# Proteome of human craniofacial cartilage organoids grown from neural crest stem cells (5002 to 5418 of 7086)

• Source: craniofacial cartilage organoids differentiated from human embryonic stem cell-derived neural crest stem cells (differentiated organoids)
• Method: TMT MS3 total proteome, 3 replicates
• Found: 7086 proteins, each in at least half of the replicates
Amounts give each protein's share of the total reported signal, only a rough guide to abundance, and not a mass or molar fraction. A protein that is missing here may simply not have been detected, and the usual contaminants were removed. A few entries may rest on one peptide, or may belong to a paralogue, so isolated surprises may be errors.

| rank | gene name | amount (ppm) | found in |
| --- | --- | --- | --- |
| 5002 | GGA3 | 27 | 3/3 |
| 5003 | AMACR | 27 | 3/3 |
| 5004 | ACTR3B | 27 | 3/3 |
| 5005 | IFT56 | 27 | 3/3 |
| 5006 | PRR14L | 26 | 3/3 |
| 5007 | DPY19L4 | 26 | 3/3 |
| 5008 | RWDD4 | 26 | 3/3 |
| 5009 | GAS1 | 26 | 3/3 |
| 5010 | FBXO30 | 26 | 3/3 |
| 5011 | UFM1 | 26 | 3/3 |
| 5012 | KBTBD2 | 26 | 3/3 |
| 5013 | ARMH3 | 26 | 3/3 |
| 5014 | AFG2B | 26 | 3/3 |
| 5015 | MYBPC1 | 26 | 2/3 |
| 5016 | KDM8 | 26 | 3/3 |
| 5017 | ZNF740 | 26 | 3/3 |
| 5018 | DGCR8 | 26 | 3/3 |
| 5019 | APBB2 | 26 | 3/3 |
| 5020 | BET1L | 26 | 3/3 |
| 5021 | METTL3 | 26 | 3/3 |
| 5022 | SLC22A12 | 26 | 3/3 |
| 5023 | ELOF1 | 26 | 3/3 |
| 5024 | NLGN1 | 26 | 3/3 |
| 5025 | PTGR3 | 26 | 3/3 |
| 5026 | GMEB1 | 26 | 3/3 |
| 5027 | COQ6 | 26 | 3/3 |
| 5028 | PHKG2 | 26 | 3/3 |
| 5029 | WDR4 | 26 | 3/3 |
| 5030 | PARP4 | 26 | 3/3 |
| 5031 | ZBED4 | 26 | 3/3 |
| 5032 | RIMS3 | 26 | 3/3 |
| 5033 | GSTM4 | 26 | 3/3 |
| 5034 | DDX55 | 26 | 3/3 |
| 5035 | LIN9 | 26 | 3/3 |
| 5036 | DROSHA | 26 | 3/3 |
| 5037 | DRAP1 | 26 | 3/3 |
| 5038 | BLTP2 | 26 | 3/3 |
| 5039 | C17orf75 | 26 | 3/3 |
| 5040 | CHKB | 26 | 3/3 |
| 5041 | C7orf25 | 26 | 3/3 |
| 5042 | NCOA4 | 26 | 3/3 |
| 5043 | C1orf50 | 26 | 3/3 |
| 5044 | ZNF629 | 26 | 3/3 |
| 5045 | AGAP2 | 26 | 3/3 |
| 5046 | SEMA5B | 26 | 3/3 |
| 5047 | POP7 | 26 | 3/3 |
| 5048 | LRP4 | 26 | 3/3 |
| 5049 | NECAP2 | 26 | 3/3 |
| 5050 | GPN2 | 26 | 3/3 |
| 5051 | NFYC | 26 | 3/3 |
| 5052 | TADA3 | 25 | 3/3 |
| 5053 | SDF2 | 25 | 3/3 |
| 5054 | ARHGAP24 | 25 | 3/3 |
| 5055 | PIAS2 | 25 | 3/3 |
| 5056 | MED20 | 25 | 3/3 |
| 5057 | NIN | 25 | 3/3 |
| 5058 | C1QL4 | 25 | 3/3 |
| 5059 | FARS2 | 25 | 3/3 |
| 5060 | NAALADL2 | 25 | 3/3 |
| 5061 | CACNB1 | 25 | 3/3 |
| 5062 | DNAJB4 | 25 | 3/3 |
| 5063 | FOXP1 | 25 | 3/3 |
| 5064 | EMSY | 25 | 3/3 |
| 5065 | TIMM10 | 25 | 3/3 |
| 5066 | MOB3A | 25 | 3/3 |
| 5067 | CDK14 | 25 | 3/3 |
| 5068 | MAP6 | 25 | 3/3 |
| 5069 | GMFG | 25 | 3/3 |
| 5070 | SLC41A3 | 25 | 3/3 |
| 5071 | LRRC20 | 25 | 3/3 |
| 5072 | N4BP2 | 25 | 3/3 |
| 5073 | OPA3 | 25 | 3/3 |
| 5074 | PIBF1 | 25 | 3/3 |
| 5075 | PCSK1N | 25 | 3/3 |
| 5076 | TAF10 | 25 | 3/3 |
| 5077 | MRPL42 | 25 | 3/3 |
| 5078 | RABAC1 | 25 | 3/3 |
| 5079 | F13A1 | 25 | 3/3 |
| 5080 | PRODH | 25 | 3/3 |
| 5081 | TFDP2 | 25 | 3/3 |
| 5082 | CDIPT | 25 | 3/3 |
| 5083 | ZFYVE19 | 25 | 3/3 |
| 5084 | REEP2 | 25 | 3/3 |
| 5085 | RAP1GAP2 | 25 | 3/3 |
| 5086 | RPLP1 | 25 | 3/3 |
| 5087 | RPP38 | 25 | 3/3 |
| 5088 | MTX1 | 25 | 3/3 |
| 5089 | GPRASP1 | 25 | 3/3 |
| 5090 | RBMS3 | 25 | 3/3 |
| 5091 | IGFBPL1 | 25 | 3/3 |
| 5092 | RAD54L2 | 25 | 3/3 |
| 5093 | COBLL1 | 25 | 3/3 |
| 5094 | TBC1D16 | 25 | 3/3 |
| 5095 | WDR59 | 25 | 3/3 |
| 5096 | CHI3L1 | 25 | 3/3 |
| 5097 | FARP2 | 25 | 3/3 |
| 5098 | PSMB10 | 25 | 3/3 |
| 5099 | SAMD1 | 25 | 3/3 |
| 5100 | RAD51AP1 | 25 | 3/3 |
| 5101 | CHAD | 25 | 3/3 |
| 5102 | C2CD2 | 25 | 3/3 |
| 5103 | HDHD3 | 25 | 3/3 |
| 5104 | WDR35 | 25 | 3/3 |
| 5105 | RANBP10 | 25 | 3/3 |
| 5106 | SLC5A6 | 25 | 3/3 |
| 5107 | TMEM134 | 25 | 3/3 |
| 5108 | HACE1 | 25 | 3/3 |
| 5109 | POLD2 | 24 | 3/3 |
| 5110 | FBXO44 | 24 | 3/3 |
| 5111 | CUTC | 24 | 3/3 |
| 5112 | WIPF1 | 24 | 3/3 |
| 5113 | ALKBH4 | 24 | 3/3 |
| 5114 | RSRC2 | 24 | 3/3 |
| 5115 | ARID4A | 24 | 3/3 |
| 5116 | PDZRN3 | 24 | 3/3 |
| 5117 | UCKL1 | 24 | 3/3 |
| 5118 | LZTS2 | 24 | 3/3 |
| 5119 | NOP10 | 24 | 3/3 |
| 5120 | TSPAN9 | 24 | 3/3 |
| 5121 | BAHCC1 | 24 | 3/3 |
| 5122 | GSTT2B | 24 | 3/3 |
| 5123 | LITAF | 24 | 3/3 |
| 5124 | SUOX | 24 | 3/3 |
| 5125 | ZSCAN18 | 24 | 3/3 |
| 5126 | DCAF5 | 24 | 3/3 |
| 5127 | AKTIP | 24 | 3/3 |
| 5128 | UBE2J2 | 24 | 3/3 |
| 5129 | RPP25L | 24 | 3/3 |
| 5130 | TMEM222 | 24 | 3/3 |
| 5131 | LAPTM4A | 24 | 3/3 |
| 5132 | PCSK5 | 24 | 3/3 |
| 5133 | FRMPD1 | 24 | 3/3 |
| 5134 | CADM4 | 24 | 3/3 |
| 5135 | G6PC3 | 24 | 3/3 |
| 5136 | EEPD1 | 24 | 3/3 |
| 5137 | PAN3 | 24 | 3/3 |
| 5138 | HTRA2 | 24 | 3/3 |
| 5139 | ABHD3 | 24 | 3/3 |
| 5140 | TRAPPC14 | 24 | 3/3 |
| 5141 | LRIG1 | 24 | 3/3 |
| 5142 | FAM76A | 24 | 3/3 |
| 5143 | ADGRL3 | 24 | 3/3 |
| 5144 | PAXIP1 | 24 | 3/3 |
| 5145 | KCTD10 | 24 | 3/3 |
| 5146 | RAD17 | 24 | 3/3 |
| 5147 | ZNF148 | 24 | 3/3 |
| 5148 | B9D1 | 24 | 3/3 |
| 5149 | CCDC57 | 24 | 3/3 |
| 5150 | UXT | 24 | 3/3 |
| 5151 | DHX35 | 24 | 3/3 |
| 5152 | SPICE1 | 24 | 3/3 |
| 5153 | SLC39A14 | 24 | 3/3 |
| 5154 | MBD4 | 24 | 3/3 |
| 5155 | ACAP3 | 24 | 3/3 |
| 5156 | WDTC1 | 24 | 3/3 |
| 5157 | PAN2 | 23 | 3/3 |
| 5158 | DYNC1I1 | 23 | 3/3 |
| 5159 | FBXO38 | 23 | 3/3 |
| 5160 | KCTD7 | 23 | 3/3 |
| 5161 | CD82 | 23 | 3/3 |
| 5162 | PLEKHA3 | 23 | 3/3 |
| 5163 | ELP4 | 23 | 3/3 |
| 5164 | CDKN1B | 23 | 3/3 |
| 5165 | MMS22L | 23 | 3/3 |
| 5166 | CDK19 | 23 | 3/3 |
| 5167 | PEX3 | 23 | 3/3 |
| 5168 | USP40 | 23 | 3/3 |
| 5169 | MAPDA | 23 | 3/3 |
| 5170 | SKP2 | 23 | 3/3 |
| 5171 | MASP1 | 23 | 3/3 |
| 5172 | ZFP36L1 | 23 | 3/3 |
| 5173 | SLC26A2 | 23 | 3/3 |
| 5174 | CHRAC1 | 23 | 3/3 |
| 5175 | NXT1 | 23 | 3/3 |
| 5176 | STEEP1 | 23 | 3/3 |
| 5177 | HERC1 | 23 | 3/3 |
| 5178 | NDUFA4L2 | 23 | 3/3 |
| 5179 | MTERF3 | 23 | 3/3 |
| 5180 | HDAC7 | 23 | 3/3 |
| 5181 | PLPP6 | 23 | 3/3 |
| 5182 | RPP14 | 23 | 3/3 |
| 5183 | CRADD | 23 | 3/3 |
| 5184 | REEP4 | 23 | 3/3 |
| 5185 | TMEM163 | 23 | 3/3 |
| 5186 | CDC37L1 | 23 | 3/3 |
| 5187 | SNRPC | 23 | 3/3 |
| 5188 | RBKS | 23 | 3/3 |
| 5189 | SPDL1 | 23 | 3/3 |
| 5190 | WEE1 | 23 | 3/3 |
| 5191 | CFAP410 | 23 | 3/3 |
| 5192 | MYCBP | 23 | 3/3 |
| 5193 | AMMECR1 | 23 | 3/3 |
| 5194 | MAP3K5 | 23 | 3/3 |
| 5195 | NCOA1 | 23 | 3/3 |
| 5196 | KIF13A | 23 | 3/3 |
| 5197 | BBX | 23 | 3/3 |
| 5198 | RILPL1 | 23 | 3/3 |
| 5199 | SEMA3F | 23 | 3/3 |
| 5200 | SUZ12 | 23 | 3/3 |
| 5201 | P0DOX7 | 23 | 3/3 |
| 5202 | ISLR | 23 | 3/3 |
| 5203 | DENND2A | 23 | 3/3 |
| 5204 | R3HCC1 | 23 | 3/3 |
| 5205 | TAF1 | 23 | 3/3 |
| 5206 | RYR1 | 23 | 3/3 |
| 5207 | KHNYN | 23 | 3/3 |
| 5208 | FAM221A | 23 | 3/3 |
| 5209 | TMEM160 | 23 | 3/3 |
| 5210 | STMN3 | 23 | 3/3 |
| 5211 | PCDHB2 | 23 | 3/3 |
| 5212 | LRP2 | 23 | 3/3 |
| 5213 | TECPR1 | 23 | 3/3 |
| 5214 | TWSG1 | 23 | 3/3 |
| 5215 | ITPRID2 | 23 | 3/3 |
| 5216 | GINS1 | 23 | 3/3 |
| 5217 | ZNF845 | 23 | 3/3 |
| 5218 | KDM2B | 23 | 3/3 |
| 5219 | DYM | 23 | 3/3 |
| 5220 | EEF1AKMT2 | 23 | 3/3 |
| 5221 | MAD2L1BP | 22 | 3/3 |
| 5222 | POM121C | 22 | 3/3 |
| 5223 | CYLD | 22 | 3/3 |
| 5224 | PRMT6 | 22 | 3/3 |
| 5225 | NARF | 22 | 3/3 |
| 5226 | PGAP3 | 22 | 3/3 |
| 5227 | S100A8 | 22 | 3/3 |
| 5228 | STX6 | 22 | 3/3 |
| 5229 | TEAD2 | 22 | 3/3 |
| 5230 | APOBEC3F | 22 | 3/3 |
| 5231 | PNMA8A | 22 | 3/3 |
| 5232 | UQCR10 | 22 | 3/3 |
| 5233 | RAB33B | 22 | 3/3 |
| 5234 | WRAP53 | 22 | 3/3 |
| 5235 | HLCS | 22 | 3/3 |
| 5236 | CPNE4 | 22 | 3/3 |
| 5237 | RGP1 | 22 | 3/3 |
| 5238 | WDR13 | 22 | 3/3 |
| 5239 | MEIS1 | 22 | 3/3 |
| 5240 | CA9 | 22 | 3/3 |
| 5241 | SUSD5 | 22 | 3/3 |
| 5242 | UBE2E3 | 22 | 3/3 |
| 5243 | TGS1 | 22 | 3/3 |
| 5244 | SNCG | 22 | 3/3 |
| 5245 | PLXNA3 | 22 | 3/3 |
| 5246 | ANAPC5 | 22 | 3/3 |
| 5247 | SLC5A3 | 22 | 3/3 |
| 5248 | MGAT5 | 22 | 3/3 |
| 5249 | S100A2 | 22 | 3/3 |
| 5250 | EPM2A | 22 | 3/3 |
| 5251 | TMEM30A | 22 | 3/3 |
| 5252 | NR2C1 | 22 | 3/3 |
| 5253 | NDUFB1 | 22 | 3/3 |
| 5254 | CNTN2 | 22 | 3/3 |
| 5255 | GTF2H4 | 22 | 3/3 |
| 5256 | BRAP | 22 | 3/3 |
| 5257 | NFIC | 22 | 3/3 |
| 5258 | DHRSX | 22 | 3/3 |
| 5259 | COMMD8 | 22 | 3/3 |
| 5260 | CBLB | 22 | 3/3 |
| 5261 | CHL1 | 22 | 3/3 |
| 5262 | PGAM2 | 22 | 3/3 |
| 5263 | LPGAT1 | 22 | 3/3 |
| 5264 | SMYD5 | 22 | 3/3 |
| 5265 | DSCC1 | 22 | 3/3 |
| 5266 | BTN2A1 | 22 | 3/3 |
| 5267 | WRAP73 | 22 | 3/3 |
| 5268 | GET1 | 22 | 3/3 |
| 5269 | ZNG1A | 22 | 3/3 |
| 5270 | ATRAID | 22 | 3/3 |
| 5271 | WDR24 | 22 | 3/3 |
| 5272 | GUF1 | 22 | 3/3 |
| 5273 | MYO19 | 22 | 3/3 |
| 5274 | CLCN4 | 22 | 3/3 |
| 5275 | ZRSR2 | 22 | 3/3 |
| 5276 | LSM10 | 22 | 3/3 |
| 5277 | SNX7 | 22 | 3/3 |
| 5278 | RYBP | 22 | 3/3 |
| 5279 | APTX | 22 | 3/3 |
| 5280 | AK5 | 22 | 3/3 |
| 5281 | SMIM20 | 22 | 3/3 |
| 5282 | SERPINB9 | 22 | 3/3 |
| 5283 | GRK6 | 22 | 3/3 |
| 5284 | TCP11L1 | 22 | 3/3 |
| 5285 | AKR1C2 | 22 | 3/3 |
| 5286 | TNFRSF10B | 22 | 3/3 |
| 5287 | ZWINT | 22 | 3/3 |
| 5288 | KHDRBS2 | 21 | 3/3 |
| 5289 | HBP1 | 21 | 3/3 |
| 5290 | ATG2A | 21 | 3/3 |
| 5291 | PLCD4 | 21 | 3/3 |
| 5292 | RNF25 | 21 | 3/3 |
| 5293 | GRAMD1A | 21 | 3/3 |
| 5294 | SLC30A7 | 21 | 3/3 |
| 5295 | MYLK | 21 | 3/3 |
| 5296 | CP | 21 | 3/3 |
| 5297 | CYP2U1 | 21 | 3/3 |
| 5298 | CYBA | 21 | 3/3 |
| 5299 | PNPLA4 | 21 | 3/3 |
| 5300 | MGST2 | 21 | 3/3 |
| 5301 | DNAL1 | 21 | 3/3 |
| 5302 | ACP6 | 21 | 3/3 |
| 5303 | MRPL27 | 21 | 3/3 |
| 5304 | BORCS7 | 21 | 3/3 |
| 5305 | LRCH1 | 21 | 3/3 |
| 5306 | CUEDC2 | 21 | 3/3 |
| 5307 | FLRT2 | 21 | 3/3 |
| 5308 | SUFU | 21 | 3/3 |
| 5309 | GRIP1 | 21 | 3/3 |
| 5310 | PIAS4 | 21 | 3/3 |
| 5311 | ZCCHC9 | 21 | 3/3 |
| 5312 | INPP5A | 21 | 3/3 |
| 5313 | PLAT | 21 | 3/3 |
| 5314 | AKT1S1 | 21 | 3/3 |
| 5315 | MCF2L | 21 | 3/3 |
| 5316 | SESN2 | 21 | 3/3 |
| 5317 | SLX9 | 21 | 3/3 |
| 5318 | RWDD3 | 21 | 3/3 |
| 5319 | TRIM9 | 21 | 3/3 |
| 5320 | TMUB2 | 21 | 3/3 |
| 5321 | LGSN | 21 | 3/3 |
| 5322 | USP22 | 21 | 3/3 |
| 5323 | COX18 | 21 | 3/3 |
| 5324 | STING1 | 21 | 3/3 |
| 5325 | CTDSP1 | 21 | 3/3 |
| 5326 | ABL1 | 21 | 3/3 |
| 5327 | TYW3 | 21 | 3/3 |
| 5328 | TCIRG1 | 21 | 3/3 |
| 5329 | PPP2R2D | 21 | 3/3 |
| 5330 | CNOT6L | 21 | 3/3 |
| 5331 | TNIP1 | 21 | 3/3 |
| 5332 | MRPS34 | 21 | 3/3 |
| 5333 | TRIAP1 | 21 | 3/3 |
| 5334 | PABPC5 | 21 | 3/3 |
| 5335 | LIAT1 | 21 | 3/3 |
| 5336 | AFTPH | 21 | 3/3 |
| 5337 | STARD9 | 21 | 3/3 |
| 5338 | BLTP3A | 21 | 3/3 |
| 5339 | TRMU | 21 | 3/3 |
| 5340 | PLPPR3 | 20 | 3/3 |
| 5341 | TRIM26 | 20 | 3/3 |
| 5342 | ZBTB47 | 20 | 3/3 |
| 5343 | TSPAN14 | 20 | 3/3 |
| 5344 | PHC1 | 20 | 3/3 |
| 5345 | SENP2 | 20 | 3/3 |
| 5346 | SEMA3D | 20 | 3/3 |
| 5347 | TRPC3 | 20 | 3/3 |
| 5348 | SLFN11 | 20 | 3/3 |
| 5349 | Q6ZSR9 | 20 | 3/3 |
| 5350 | MINDY3 | 20 | 3/3 |
| 5351 | TASP1 | 20 | 3/3 |
| 5352 | INTS5 | 20 | 3/3 |
| 5353 | REV3L | 20 | 3/3 |
| 5354 | KCNN3 | 20 | 3/3 |
| 5355 | ARX | 20 | 3/3 |
| 5356 | MZT2B | 20 | 3/3 |
| 5357 | GREM2 | 20 | 3/3 |
| 5358 | MSL2 | 20 | 3/3 |
| 5359 | DDX28 | 20 | 3/3 |
| 5360 | NDUFA12 | 20 | 3/3 |
| 5361 | RSRC1 | 20 | 3/3 |
| 5362 | DENND4B | 20 | 3/3 |
| 5363 | PDCD7 | 20 | 3/3 |
| 5364 | BCL2L1 | 20 | 3/3 |
| 5365 | EFNB3 | 20 | 3/3 |
| 5366 | ABL2 | 20 | 3/3 |
| 5367 | REV1 | 20 | 3/3 |
| 5368 | RUNX1 | 20 | 3/3 |
| 5369 | DOHH | 20 | 3/3 |
| 5370 | NKIRAS1 | 20 | 3/3 |
| 5371 | PIK3R2 | 20 | 3/3 |
| 5372 | EFEMP1 | 20 | 3/3 |
| 5373 | P4HTM | 20 | 3/3 |
| 5374 | TSR3 | 20 | 3/3 |
| 5375 | SLC25A42 | 20 | 3/3 |
| 5376 | TUT7 | 20 | 3/3 |
| 5377 | PKP4 | 20 | 3/3 |
| 5378 | ZNF574 | 20 | 3/3 |
| 5379 | GINS2 | 20 | 3/3 |
| 5380 | SLC7A1 | 20 | 3/3 |
| 5381 | EMB | 20 | 3/3 |
| 5382 | PHLDA3 | 20 | 3/3 |
| 5383 | MYL9 | 20 | 3/3 |
| 5384 | ANGEL2 | 20 | 3/3 |
| 5385 | DOCK10 | 20 | 3/3 |
| 5386 | GOLGA7 | 20 | 3/3 |
| 5387 | IRAK1 | 20 | 3/3 |
| 5388 | BBS2 | 20 | 3/3 |
| 5389 | CCDC59 | 19 | 3/3 |
| 5390 | CERS4 | 19 | 3/3 |
| 5391 | CAMK2A | 19 | 3/3 |
| 5392 | PDK2 | 19 | 3/3 |
| 5393 | DTNBP1 | 19 | 3/3 |
| 5394 | FLRT3 | 19 | 3/3 |
| 5395 | POLR3C | 19 | 3/3 |
| 5396 | XYLT1 | 19 | 3/3 |
| 5397 | HAUS8 | 19 | 3/3 |
| 5398 | NDE1 | 19 | 3/3 |
| 5399 | TMEM94 | 19 | 3/3 |
| 5400 | DNAH6 | 19 | 3/3 |
| 5401 | GDPGP1 | 19 | 3/3 |
| 5402 | BBS7 | 19 | 3/3 |
| 5403 | GNB1L | 19 | 3/3 |
| 5404 | SLC4A8 | 19 | 3/3 |
| 5405 | USP38 | 19 | 3/3 |
| 5406 | NDEL1 | 19 | 3/3 |
| 5407 | MAU2 | 19 | 3/3 |
| 5408 | BACH1 | 19 | 3/3 |
| 5409 | FGF13 | 19 | 3/3 |
| 5410 | GRM3 | 19 | 3/3 |
| 5411 | SDC3 | 19 | 3/3 |
| 5412 | SLC52A2 | 19 | 3/3 |
| 5413 | USP30 | 19 | 3/3 |
| 5414 | ZNF428 | 19 | 3/3 |
| 5415 | STK11 | 19 | 3/3 |
| 5416 | MTFP1 | 19 | 3/3 |
| 5417 | NFKBIL1 | 19 | 3/3 |
| 5418 | TUBGCP6 | 19 | 3/3 |